## Sus scrofa RALGAPA2 – Ral GTPase activating protein catalytic subunit alpha 2

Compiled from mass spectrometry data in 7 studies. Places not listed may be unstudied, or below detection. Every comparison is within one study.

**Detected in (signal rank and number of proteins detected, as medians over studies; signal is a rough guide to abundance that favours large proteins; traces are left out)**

distal colon | rank 1300 of 3200 (1 study)
endometrium | rank 2100 of 5100 (1 study)
pancreatic ductal organoids | rank 3200 of 8300 (1 study)
lung | rank 3300 of 6100 (1 study)
pancreas | rank 3600 of 6500 (2 studies, 3400 to 3800)
pituitary gland | rank 4200 of 6400 (1 study)